Gallus gallus NEU2 (Exo-alpha-sialidase)

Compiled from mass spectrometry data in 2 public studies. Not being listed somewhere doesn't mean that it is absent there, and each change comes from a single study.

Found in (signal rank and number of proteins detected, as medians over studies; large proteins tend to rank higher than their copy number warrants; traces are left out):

- chondrogenic micromass culture; rank 2900 of 5900 (1 study)

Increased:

- chondrogenic micromass cultures from chicken embryonic limb bud chondroprogenitor cells | day 15 vs day 1 of chondrogenic culture | 2.2x (n=3)

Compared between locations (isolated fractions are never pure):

- Gallus gallus embryo cells | migrasomes (collagen) vs cell body | 3.4x lower (n=3)
- Gallus gallus embryo cells | migrasomes (trypsin) vs cell body | 4.7x lower (n=2)